**Saccharomyces cerevisiae RNA polymerase II transcriptional coactivator SUB1 (SUB1)**

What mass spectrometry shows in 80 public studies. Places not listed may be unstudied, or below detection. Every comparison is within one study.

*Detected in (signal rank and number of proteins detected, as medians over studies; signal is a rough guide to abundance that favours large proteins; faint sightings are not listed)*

- meiotic cells: #980 of 2600 (1 study)
- cultured cells: #1100 of 3200 (71 studies, middle half 920 to 1400)
- colonies: #1200 of 2500 (1 study)

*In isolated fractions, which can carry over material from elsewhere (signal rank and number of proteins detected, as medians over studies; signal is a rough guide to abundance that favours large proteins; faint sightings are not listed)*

- cultured cells, 78,000 g pellet: #740 of 2800 (1 study)

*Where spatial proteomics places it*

- nucleus: yeast cells

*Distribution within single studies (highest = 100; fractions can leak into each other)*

- fractions of cultured cells: whole 100, crude membranes 69, ER membranes, Rtn1 immunoisolation 46, carbonate-washed membranes 14
- fractions of cultured cells: 30 kDa filter retentate 100, 50 kDa filter retentate 56, 100 kDa filter retentate 29
- fractions of cultured cells: 78,000 g pellet 100, 24,000 g pellet 55, cytosol 53, 12,000 g pellet 39, down to 6,000 g pellet 28

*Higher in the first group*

- tunicamycin (4 h) vs untreated [wild-type Saccharomyces cerevisiae cells grown in SCD medium]: 2.4x (n=4)
- tunicamycin (4 h) vs untreated, in rpn4 deletion cells [wild-type Saccharomyces cerevisiae cells grown in SCD medium]: 1.7x (n=4)
- NatB catalytic subunit (naa20) knockout vs wild type, both in synthetic complete medium at 30 °C [BY4741 yeast cells]: 1.8x (n=4)
- 8 mM DTT (2 h) vs untreated [whole-cell homogenate of Saccharomyces cerevisiae (strain SSY122) cells grown in SCD medium]: 1.9x (n=3)
- 2 ug/ml tunicamycin (3 h) vs untreated [whole-cell homogenate of Saccharomyces cerevisiae (strain SSY122) cells grown in SCD medium]: 2.6x (n=3)

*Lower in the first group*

- spe1 deletion vs wild type, both under 6 h nitrogen starvation [Saccharomyces cerevisiae BY4741 yeast cells]: 1.7x (n=4)

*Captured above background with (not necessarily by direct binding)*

- telomeric DNA bait vs control DNA bait pull-down [pull-downs with DNA baits from soluble protein extracts of wild-type Saccharomyces cerevisiae cells]: 7.9x (n=4)
- telomeric DNA bait vs control DNA bait pull-down [pull-downs with DNA baits from soluble protein extracts of telomerase-negative (tlc1) Saccharomyces cerevisiae cells at senescence]: 22x (n=4)
- Lsm1-TAP pull-down vs total extract [TAP-tag purifications from Saccharomyces cerevisiae cells vs total protein extract of Saccharomyces cerevisiae cells]: 8.2x (n=3)

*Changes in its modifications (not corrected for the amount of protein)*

- S119 phosphorylation (P54000): starvation vs exponential growth [Saccharomyces cerevisiae BY4741 cells]: 3.9x lower (n=2)
- T194 phosphorylation (P54000): nitrogen starvation vs exponential growth, wild type [Saccharomyces cerevisiae wild-type cells grown in synthetic dextrose complete medium]: 2.6x lower (n=6)